Replication factor C subunit 5 (RFC5), Homo sapiens (entries 1 to 271 of 814)

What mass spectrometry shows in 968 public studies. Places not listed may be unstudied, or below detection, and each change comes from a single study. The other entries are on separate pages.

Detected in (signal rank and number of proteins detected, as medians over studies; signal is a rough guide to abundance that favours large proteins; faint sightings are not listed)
• NCI-H660 cells  rank 250 of 9500 (1 study)
• 1BR3-hTERT cells  rank 720 of 7400 (1 study)
• CHME3 cells  rank 560 of 3800 (1 study)
• Panc 10.05 cells  rank 680 of 5500 (1 study)
• osteosarcoma cells  rank 830 of 7100 (1 study)
• giant cell tumor of bone cells  rank 860 of 7000 (1 study)
• ventricular zone  rank 520 of 2600 (1 study)
• OCI-Ly1 cells  rank 920 of 7900 (1 study)
• embryoid bodies  rank 900 of 7200 (1 study)
• K029A cells  rank 860 of 6600 (1 study)
• cervical squamous cell carcinoma cells  rank 840 of 6300 (1 study)
• Merkel cell carcinoma xenograft tumor (Homo sapiens with Mus musculus)  rank 1100 of 11000 (1 study)
• HEK293T cells (Homo sapiens with Severe acute respiratory syndrome coronavirus 2)  rank 780 of 5200 (1 study)
• HEK293 Flp-In cells  rank 990 of 8400 (1 study)
• DU145 cells  rank 860 of 6200 (2 studies, 830 to 890)
• AC16 cells  rank 890 of 6500 (2 studies, 760 to 1000)
• urothelial cells  rank 960 of 7500 (1 study)
• Flp-In T-REx 293 cells  rank 1000 of 8300 (1 study)
• CD4+ T cells  rank 1000 of 7700 (2 studies, 810 to 1200)
• OECM-1 cells  rank 930 of 6700 (1 study)
• HMC3 cells  rank 1000 of 8100 (2 studies, 980 to 1100)
• Flp-In 293 cells  rank 1000 of 7700 (1 study)
• 2-cell embryo  rank 900 of 6100 (1 study)
• ES-2 cells  rank 810 of 4800 (1 study)
• LM3 cells  rank 850 of 5300 (1 study)
• trophectoderm-like cells  rank 1100 of 8600 (1 study)
• LP-1 cells  rank 1100 of 8100 (1 study)
• blastocyst  rank 900 of 5800 (1 study)
• prostate cancer cells  rank 1000 of 7100 (3 studies, 640 to 1100)
• substantia nigra  rank 870 of 5200 (1 study)
• MDA-MB-231-LM2 cells  rank 900 of 5600 (1 study)
• COR-L24 cells  rank 1100 of 8500 (1 study)
• KYSE-270 cells  rank 1100 of 8300 (1 study)
• stem cell-derived cerebral organoids  rank 910 of 5600 (1 study)
• germinal vesicle oocytes  rank 960 of 6000 (1 study)
• neural progenitor cells  rank 1100 of 7300 (3 studies, 880 to 1600)
• PNT1A cells  rank 910 of 5300 (1 study)
• OPM-2 cells  rank 1200 of 8100 (1 study)
• bladder cancer cell lines  rank 910 of 4900 (1 study)
• urothelial cells (Homo sapiens with BK polyomavirus)  rank 1100 of 7500 (1 study)
• IGROV1 cells  rank 940 of 5200 (1 study)
• lymphoma cell lines  rank 1300 of 9100 (1 study)
• NT2 cells  rank 1000 of 6100 (2 studies, 870 to 1200)
• iPSC-derived cardiac cells  rank 1100 of 6800 (1 study)
• T24 cells  rank 1000 of 5700 (3 studies, 860 to 1600)
• renal proximal tubular epithelial cells (Homo sapiens with BK polyomavirus)  rank 1200 of 7500 (1 study)
• H441 cells  rank 1200 of 7600 (3 studies, 1100 to 1700)
• induced pluripotent stem cells  rank 1200 of 7300 (18 studies, middle half 800 to 1400)
• soleus muscle  rank 1000 of 5800 (1 study)
• A2780 cells  rank 1200 of 7300 (3 studies, 930 to 1300)
• Jurkat cells  rank 1000 of 5600 (19 studies, middle half 820 to 1200)
• ALL-SIL cells  rank 790 of 3300 (1 study)
• TEX cells  rank 1100 of 6800 (1 study)
• EGI-1 cells  rank 1100 of 5800 (1 study)
• 293T cells (Homo sapiens with Severe acute respiratory syndrome coronavirus 2)  rank 1200 of 7600 (1 study)
• EA.hy926 cells  rank 1200 of 7900 (2 studies, 920 to 1600)
• hematopoietic stem cells  rank 840 of 3500 (1 study)
• iPSC-derived neuronal cells  rank 1200 of 7600 (1 study)
• A549 cells (Homo sapiens with Simian adenovirus Y25 with Severe acute respiratory syndrome coronavirus 2)  rank 1100 of 6400 (1 study)
• renal proximal tubular epithelial cells  rank 1200 of 7500 (1 study)
• HL-60 cells  rank 960 of 4600 (6 studies, 590 to 1400)
• KARPAS-45 cells  rank 830 of 3400 (1 study)
• BxPC-3 cells  rank 840 of 3400 (2 studies)
• HAP1 cells  rank 1200 of 7000 (12 studies, middle half 1000 to 1500)
• K562 cells  rank 1100 of 6000 (22 studies, middle half 1000 to 1500)
• P12-ICHIKAWA cells  rank 840 of 3300 (1 study)
• SK-N-BE(2) cells  rank 1200 of 6600 (2 studies, 1100 to 1300)
• NALM-6 cells  rank 1300 of 8100 (1 study)
• A549-hACE2 cells (Homo sapiens with Severe acute respiratory syndrome coronavirus 2)  rank 1200 of 6700 (1 study)
• C-28/I2 cells  rank 910 of 3800 (1 study)
• A375R cells  rank 1100 of 5600 (1 study)
• T-ALL cells  rank 1000 of 4800 (2 studies, 940 to 1100)
• olfactory neuroepithelial cells  rank 810 of 2900 (1 study)
• JHOC-5 cells  rank 1200 of 6900 (2 studies, 1200 to 1300)
• PEER cells  rank 870 of 3400 (1 study)
• 1321N1 cells  rank 1600 of 11000 (1 study)
• LM2 cells  rank 1300 of 7400 (1 study)
• HCT-15 cells  rank 1100 of 5400 (1 study)
• ML-2 cells  rank 1200 of 5800 (1 study)
• cultured cancer cells  rank 1400 of 8300 (1 study)
• D283 Med cells  rank 1500 of 9600 (1 study)
• HEK293A cells  rank 1000 of 4400 (1 study)
• CD8+ CAR-T cells  rank 1200 of 6400 (1 study)
• LX-2 cells  rank 1300 of 7300 (2 studies, 1100 to 1600)
• CCRF-CEM cells  rank 940 of 3600 (1 study)
• SW620 cells  rank 1300 of 6500 (5 studies, 1200 to 2200)
• A549-hACE2 cells  rank 1300 of 6700 (1 study)
• HMy2.C1R cells  rank 1400 of 7700 (1 study)
• neural stem cells  rank 1400 of 8400 (2 studies, 940 to 2000)
• Ewing sarcoma cells  rank 1400 of 7300 (1 study)
• T-REx-293 cells  rank 1300 of 7100 (2 studies, 1100 to 1600)
• MOLT-4 cells  rank 1200 of 5600 (2 studies, 1100 to 1300)
• CHLA-266 cells  rank 830 of 2700 (1 study)
• LS180 cells  rank 1700 of 11000 (1 study)
• QBI-293 cells  rank 1300 of 7000 (1 study)
• KBM-7 cells  rank 1400 of 7500 (1 study)
• 293T cells  rank 1200 of 5400 (2 studies, 1100 to 1200)
• SW480 cells  rank 1300 of 6700 (8 studies, middle half 1100 to 1900)
• CaOV3 cells  rank 1200 of 5000 (1 study)
• MFM223 and MDA-MB-231 cells  rank 1400 of 6900 (1 study)
• KM12SM cells  rank 1300 of 6700 (1 study)
• U2OS cells  rank 1100 of 4800 (20 studies, middle half 1000 to 1400)
• WaGa cells (Homo sapiens with Merkel cell polyomavirus)  rank 1100 of 4200 (1 study)
• RS4;11 cells  rank 1300 of 5800 (1 study)
• LNCaP-abl cells  rank 720 of 1900 (1 study)
• MCF7 and T47D cells  rank 1400 of 7400 (1 study)
• OCI-AML2 cells  rank 1200 of 5200 (2 studies, 1000 to 1400)
• SCaBER cells  rank 1200 of 5400 (1 study)
• embryonic stem cells  rank 1400 of 7200 (5 studies, 1100 to 1800)
• A1847 cells  rank 1100 of 4400 (1 study)
• LOUCY cells  rank 1000 of 3600 (1 study)
• SK-N-BE(2)-C cells  rank 1200 of 4700 (1 study)
• KG-1a cells  rank 1300 of 6000 (1 study)
• HCT116 cells  rank 1200 of 5300 (33 studies, middle half 1000 to 1500)
• JeKo-1 cells  rank 1300 of 5500 (1 study)
• iPS cells  rank 1000 of 3800 (4 studies, 930 to 1600)
• H4 cells  rank 1200 of 5100 (1 study)
• mobilized peripheral blood CD34+ cells  rank 1500 of 8300 (1 study)
• HPB-ALL cells  rank 970 of 3200 (1 study)
• OMM2.3 cells  rank 980 of 3300 (1 study)
• colon cancer cells  rank 1300 of 6100 (1 study)
• U251 cells  rank 1400 of 6600 (2 studies, 1000 to 1700)
• MOLT-16 cells  rank 1000 of 3400 (1 study)
• RPMI-8226 cells  rank 1400 of 6200 (2 studies, 1200 to 1500)
• CD4+ CAR-T cells  rank 1200 of 5100 (1 study)
• SNU-423 cells  rank 1400 of 6600 (1 study)
• NCI-H23 cells  rank 1400 of 6100 (2 studies, 1300 to 1400)
• A549 cells (Homo sapiens with Human adenovirus C serotype 5)  rank 1300 of 5600 (1 study)
• HEK293 cells  rank 1400 of 6000 (46 studies, middle half 1100 to 1600)
• HEK293T cells  rank 1300 of 5500 (41 studies, middle half 1100 to 1600)
• Hep3B2.1-7 cells  rank 1400 of 6600 (1 study)
• NIH:OVCAR-3 cells  rank 1200 of 4900 (1 study)
• telencephalic organoids  rank 1400 of 5900 (1 study)
• T47D cells  rank 1200 of 4300 (8 studies, middle half 840 to 1400)
• A673 cells  rank 1400 of 5900 (2 studies, 770 to 2000)
• OVCAR-8 cells  rank 1400 of 6000 (3 studies, 1300 to 1600)
• SK-N-BE(2) cells (Homo sapiens with Human alphaherpesvirus 3)  rank 1300 of 5600 (1 study)
• LNCaP cells  rank 1400 of 6100 (6 studies, 520 to 3100)
• HPAC cells  rank 1400 of 6100 (1 study)
• SNU-C5 cells (Homo sapiens with Escherichia coli)  rank 1700 of 9100 (1 study)
• glioblastoma cells  rank 1400 of 6400 (5 studies, 940 to 4000)
• HD-MB03 cells  rank 1200 of 4300 (2 studies, 710 to 1700)
• SU.86.86 cells  rank 1600 of 7900 (1 study)
• HPAF-II cells  rank 1300 of 4900 (1 study)
• iPSC-derived cardiomyocyte differentiation culture  rank 1200 of 4400 (1 study)
• RC-K8 cells  rank 1600 of 7800 (1 study)
• EOL-1 cells  rank 1400 of 5900 (1 study)
• neuroblastoma cells  rank 1100 of 3800 (1 study)
• imBMEP-A cells  rank 1100 of 3500 (1 study)
• HSB-2 cells  rank 1100 of 3300 (1 study)
• pancreatic cancer cells  rank 1500 of 6300 (3 studies, 1400 to 2200)
• glioma stem cells  rank 1600 of 7000 (3 studies, 550 to 2500)
• SK-MEL-2 cells  rank 1500 of 6600 (1 study)
• KG-1 cells  rank 1400 of 6000 (1 study)
• PLB-985 cells  rank 1400 of 5900 (1 study)
• SW1463 cells  rank 1700 of 8600 (1 study)
• OE33 cells  rank 1300 of 4600 (2 studies, 1200 to 1400)
• SaOS-2 cells  rank 1400 of 5400 (2 studies, 1200 to 1600)
• PL-21 cells  rank 1400 of 5700 (1 study)
• lymphoblastoid cells  rank 1100 of 3600 (2 studies, 820 to 1400)
• U-87 MG cells  rank 1700 of 7900 (2 studies, 1000 to 2300)
• MV4-11 cells  rank 1500 of 6300 (6 studies, 1100 to 1700)
• iPSC-derived neural stem cells  rank 730 of 1500 (1 study)
• SH-SY5Y cells  rank 1600 of 7300 (14 studies, middle half 1400 to 1700)
• iPSC-derived neural stem cells (Homo sapiens with Zika virus)  rank 730 of 1500 (1 study)
• vertebra bone marrow  rank 1400 of 5400 (1 study)
• 22Rv1 cells  rank 1300 of 5100 (9 studies, middle half 1300 to 1800)
• PeTa cells  rank 1100 of 3700 (1 study)
• bone marrow mesenchymal stem cells  rank 1600 of 7100 (1 study)
• lentoid bodies  rank 1800 of 8700 (1 study)
• HEL cells  rank 1400 of 5500 (1 study)
• NLF cells  rank 1100 of 3600 (1 study)
• pluripotent stem cells  rank 1400 of 5600 (1 study)
• prostate tumor orthograft (Homo sapiens with Mus musculus)  rank 1000 of 3000 (1 study)
• Ramos cells  rank 1300 of 4500 (5 studies, 800 to 2000)
• KM12C cells  rank 1600 of 6800 (1 study)
• HEL92.1.7 cells  rank 1500 of 5800 (1 study)
• UM-UC-3 cells  rank 1200 of 4100 (2 studies, 940 to 1500)
• A431/CCKBR cells  rank 1100 of 3500 (1 study)
• SK-OV-3 cells  rank 1300 of 4900 (2 studies)
• SD-1 cells  rank 1500 of 5700 (1 study)
• BT-474 cells  rank 1500 of 5800 (4 studies, 1200 to 1800)
• medulloblastoma tumor  rank 1800 of 8300 (1 study)
• Patu-T cells  rank 1000 of 2800 (1 study)
• iPSC-derived neural stem cells (Homo sapiens with Dengue virus)  rank 750 of 1500 (1 study)
• MM6 cells  rank 1500 of 5900 (1 study)
• LNCaP AI cells  rank 1600 of 6700 (1 study)
• SeAx cells  rank 1200 of 3500 (1 study)
• hCMEC/D3 cells  rank 1500 of 5500 (2 studies, 1400 to 1500)
• Burkitt lymphoma tumor  rank 1400 of 4900 (1 study)
• Huh7 cells (Homo sapiens with SARS coronavirus)  rank 1600 of 6500 (1 study)
• SNU-C5 cells  rank 1800 of 8000 (1 study)
• Kasumi-1 cells  rank 1300 of 4500 (3 studies, 1300 to 1700)
• SET-2 cells  rank 1500 of 5900 (1 study)
• iPSC-derived cardiomyocytes  rank 1600 of 6200 (5 studies, 1000 to 3300)
• MOLM-13 cells  rank 1500 of 5800 (3 studies, 750 to 1800)
• A375 cells  rank 1500 of 6000 (13 studies, middle half 1400 to 1900)
• U1 cells (Homo sapiens with Human immunodeficiency virus 1)  rank 1600 of 6400 (1 study)
• JSQ-3 cells  rank 1100 of 3300 (1 study)
• HaCaT cells (Homo sapiens with Human alphaherpesvirus 1)  rank 1500 of 5800 (1 study)
• Ewing sarcoma xenograft tumors (Homo sapiens with Mus musculus)  rank 1500 of 5600 (1 study)
• ovarian clear cell carcinoma cells  rank 1600 of 6100 (1 study)
• A549-ACE2 cells (Homo sapiens with Severe acute respiratory syndrome-related coronavirus)  rank 1500 of 5700 (1 study)
• MelJuSo cells  rank 1400 of 5000 (2 studies, 1300 to 1500)
• GSC456 glioblastoma stem cells  rank 1700 of 7000 (1 study)
• OCI-AML5 cells  rank 1500 of 5900 (1 study)
• NCI-H1568 cells  rank 1700 of 7200 (1 study)
• A549-ACE2 cells  rank 1500 of 5700 (3 studies, 1400 to 1700)
• SKOV3-IP1 cells  rank 1600 of 6300 (1 study)
• SIG-M5 cells  rank 1600 of 5800 (1 study)
• MDA-MB-231 cells  rank 1400 of 4700 (33 studies, middle half 1200 to 1800)
• SEM cells  rank 1800 of 8100 (1 study)
• A431 cells  rank 1600 of 6200 (4 studies, 1200 to 2600)
• RKO cells  rank 1500 of 5200 (9 studies, middle half 1400 to 1700)
• luminal progenitor cells  rank 1600 of 5800 (1 study)
• KM12 cells  rank 1500 of 5500 (2 studies, 700 to 2400)
• THP-1 cells  rank 1500 of 5000 (16 studies, middle half 1100 to 1800)
• THP-1 cells (Homo sapiens with Semliki Forest virus)  rank 1500 of 4900 (1 study)
• BLM cells  rank 1800 of 7700 (1 study)
• LS174T cells  rank 1400 of 4700 (2 studies, 1200 to 1600)
• HaCaT cells  rank 1800 of 7100 (4 studies, 1400 to 2400)
• HT-29 cells  rank 1800 of 7100 (6 studies, 1500 to 3000)
• BT-549 cells  rank 1600 of 5900 (4 studies, 980 to 2300)
• medulloblastoma  rank 1900 of 7700 (2 studies, 1700 to 2000)
• tumor pericytes  rank 1600 of 5600 (1 study)
• T cells  rank 1300 of 3900 (6 studies, 940 to 2600)
• DAOY cells  rank 1600 of 5900 (2 studies, 1300 to 2000)
• NCI-H1975 cells  rank 1600 of 5500 (2 studies, 1500 to 1700)
• Huh7 cells  rank 1800 of 7300 (10 studies, middle half 1700 to 2000)
• UT-7 cells  rank 1600 of 5900 (1 study)
• GP2d cells  rank 1700 of 6200 (1 study)
• TIG-3 cells  rank 1800 of 6700 (1 study)
• hESC-derived organoids  rank 1800 of 7200 (1 study)
• A549-ACE2 cells (Homo sapiens with Severe acute respiratory syndrome coronavirus 2)  rank 1600 of 5700 (3 studies, 1500 to 1800)
• MCF10A cells  rank 1800 of 7200 (5 studies, 1300 to 2700)
• HT-1080 cells  rank 1500 of 5000 (5 studies, 1100 to 1800)
• SKM-1 cells  rank 1700 of 6000 (1 study)
• WM239A cells  rank 1900 of 7200 (1 study)
• Huh1 cells  rank 1700 of 5900 (2 studies, 1500 to 1900)
• AsPC-1 cells  rank 1600 of 5300 (2 studies, 1600 to 1700)
• HCC1937 cells  rank 1400 of 4100 (1 study)
• activated CD4+ T cells  rank 1300 of 3400 (1 study)
• fibroblasts (Homo sapiens with Human betaherpesvirus 5)  rank 1800 of 6900 (1 study)
• KURAMOCHI cells  rank 1600 of 5100 (1 study)
• peripheral blood AML blasts  rank 1700 of 5500 (1 study)
• HepG2 cells  rank 1800 of 6400 (18 studies, middle half 1600 to 2000)
• HFFF2 cells (Homo sapiens with Human betaherpesvirus 5)  rank 1800 of 6800 (1 study)
• lung  rank 2100 of 8800 (3 studies, 2000 to 4400)
• Calu-3 cells  rank 1900 of 7400 (2 studies, 1700 to 2200)
• MIA PaCa-2 cells  rank 1700 of 6100 (9 studies, middle half 1400 to 2000)
• SUP-T1 cells  rank 1200 of 2700 (2 studies, 1000 to 1300)
• A549 cells (Homo sapiens with Influenza A virus)  rank 1900 of 7100 (4 studies, 1000 to 3000)
• MM.1S cells  rank 1700 of 5600 (8 studies, middle half 1500 to 1800)
• low-grade serous ovarian cancer cells  rank 1300 of 3400 (1 study)
• H460 cells  rank 1600 of 4800 (2 studies, 1400 to 1700)
• SK-BR-3 cells  rank 1700 of 5600 (1 study)
• Calu-3 cells (Homo sapiens with Severe acute respiratory syndrome coronavirus 2)  rank 2000 of 7400 (4 studies, 1700 to 2200)
• ChiPS4 cells  rank 1400 of 3900 (1 study)
• H9 embryonic stem cells  rank 1500 of 4600 (1 study)
• pancreatic stellate cells  rank 1500 of 4200 (1 study)
• H1975 cells  rank 1300 of 3000 (1 study)
• Mono-Mac-6 cells  rank 1800 of 6000 (1 study)
• leukemic stem/progenitor cells  rank 2000 of 7800 (1 study)
• HPNE cells  rank 1600 of 4900 (1 study)
• HSC-6 cells  rank 1300 of 3200 (1 study)
• teratoma  rank 1400 of 3400 (1 study)
• Hs 578T cells  rank 1700 of 5600 (2 studies, 1600 to 1900)
• Huh7 cells (Homo sapiens with MERS coronavirus)  rank 1900 of 6900 (1 study)
• diffuse intrinsic pontine glioma cells  rank 1200 of 2600 (1 study)
• CD8+ T cells  rank 1300 of 2900 (1 study)
• acute myeloid leukemia cells  rank 1500 of 4300 (1 study)